**A0A5F4CWK7, Ig-like domain-containing protein, Canis lupus**

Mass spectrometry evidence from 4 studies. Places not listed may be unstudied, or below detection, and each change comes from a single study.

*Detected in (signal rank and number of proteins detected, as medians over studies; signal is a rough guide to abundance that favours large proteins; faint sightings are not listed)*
• cerebrospinal fluid; no. 46 of 1000 (1 study)
• mammary tumor; no. 130 of 2000 (1 study)

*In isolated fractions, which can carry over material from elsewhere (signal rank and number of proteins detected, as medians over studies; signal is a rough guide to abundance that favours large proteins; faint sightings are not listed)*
• cerebrospinal fluid, depleted of abundant proteins; no. 47 of 1100 (1 study)
• cerebrospinal fluid, SEC fraction 4; no. 93 of 1100 (1 study)
• cerebrospinal fluid, SEC fraction 5; no. 98 of 1200 (1 study)
• cerebrospinal fluid, extracellular vesicles; no. 110 of 1300 (1 study)
• blood serum, depleted of abundant proteins; no. 86 of 370 (1 study)
• cecum, mucus; no. 410 of 2700 (1 study)
• proximal colon, mucus; no. 630 of 3200 (1 study)
• distal colon, mucus; no. 1100 of 3600 (1 study)

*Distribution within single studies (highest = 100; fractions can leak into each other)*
• fractions of cerebrospinal fluid: depleted of abundant proteins 100, whole 94, SEC fraction 4 39, SEC fraction 5 29, down to extracellular vesicles 24

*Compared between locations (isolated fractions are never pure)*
• SEC fraction 3 (EV-enriched) vs intact CSF — pooled cerebrospinal fluid from dogs — 3.5-fold lower (n=3)
• SEC fraction 3 vs SEC fraction 4 — pooled cerebrospinal fluid from dogs — 2.1-fold lower (n=3)